== B0250.5 (Probable 3-hydroxyisobutyrate dehydrogenase, mitochondrial), Caenorhabditis elegans ==

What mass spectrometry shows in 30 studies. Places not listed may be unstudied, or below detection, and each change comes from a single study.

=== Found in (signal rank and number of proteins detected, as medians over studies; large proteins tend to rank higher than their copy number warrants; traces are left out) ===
  whole body — #490 of 5100 (9 studies, middle half 390 to 540)
  whole animal — #500 of 4700 (4 studies, 450 to 600)
  whole worm — #290 of 1400 (1 study)
  gravid adult — #450 of 3400 (1 study)
  whole organism — #520 of 4100 (6 studies, 250 to 660)
  young adult — #620 of 4900 (3 studies, 440 to 740)
  larva — #600 of 3300 (1 study)
  dauer larva — #610 of 3100 (1 study)
  intestine — #520 of 2100 (1 study)
  L4 larva — #850 of 3800 (2 studies, 800 to 910)
  gonad — #740 of 2500 (1 study)
  adult worm — #740 of 2100 (1 study)

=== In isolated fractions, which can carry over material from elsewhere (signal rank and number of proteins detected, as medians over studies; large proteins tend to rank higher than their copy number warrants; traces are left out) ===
  whole-animal lysate, insoluble fraction — #260 of 2700 (1 study)
  whole animal, insoluble fraction — #350 of 3900 (1 study)
  whole-animal lysate, soluble fraction — #660 of 4000 (1 study)
  whole animal, polysomes — #740 of 2900 (1 study)
  L4 larva, mitochondria — #1500 of 5900 (1 study)

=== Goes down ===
  insoluble protein aggregates from Caenorhabditis elegans; day 6 vs day 0, wild type: 2.1× (n=3)
  soluble fraction of lysate from non-synchronized hsp-17 deletion Caenorhabditis elegans heated at 37 °C; added Sip1 vs no added chaperone: 1.8× (n=4)
  whole adult C. elegans worms; day 5 vs day 1 of adulthood, wild type: 1.8× (n=4)
  whole adult C. elegans worms; day 15 vs day 1 of adulthood, wild type: 2.3× (n=4)
  whole 4-day-old adult Caenorhabditis elegans EG1285 unc-47p::GFP GABAergic reporter worms; 200 µg/mL silica nanoparticles vs water mock control: 1.6× (n=6)

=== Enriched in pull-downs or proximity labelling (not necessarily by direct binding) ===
  antiserum co-immunoprecipitations from lysate of mixed-stage Caenorhabditis elegans worms; Hsp16.2 pull-down vs pre-immune serum control, at 20 °C: 2.3× (n=3)

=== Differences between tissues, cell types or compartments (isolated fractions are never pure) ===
  Caenorhabditis elegans; gonad vs intestine, single-worm tissue: 2.4× lower (n=6)
  Caenorhabditis elegans; gonad vs intestine, tissue pooled from five worms: 2.7× lower (n=4)
  Caenorhabditis elegans; gonad vs intestine: 4.4× lower (n=3)